**Cuticle collagen 14 (col-14), Caenorhabditis elegans**

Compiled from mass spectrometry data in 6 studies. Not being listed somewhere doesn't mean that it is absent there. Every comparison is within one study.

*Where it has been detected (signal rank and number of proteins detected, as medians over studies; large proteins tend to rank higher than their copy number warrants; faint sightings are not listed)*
* L4 larva  rank 1500 of 6000 (1 study)
* whole body  rank 2000 of 5200 (2 studies, 590 to 3400)
* young adult  rank 2300 of 5200 (2 studies, 1300 to 3300)
* whole organism  rank 3000 of 4500 (1 study)

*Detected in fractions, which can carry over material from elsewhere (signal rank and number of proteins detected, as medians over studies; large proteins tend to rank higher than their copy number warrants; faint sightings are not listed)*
* L4 larva, mitochondria  rank 660 of 5900 (1 study)

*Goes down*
* insoluble protein aggregates from Caenorhabditis elegans; day 6 vs day 0, wild type: quantified only in wt D0 (n=3)
* 1-day-old adult Caenorhabditis elegans wild-type worms; cisplatin (300 ug/ml, 6 h) vs untreated: 2.1x (n=4)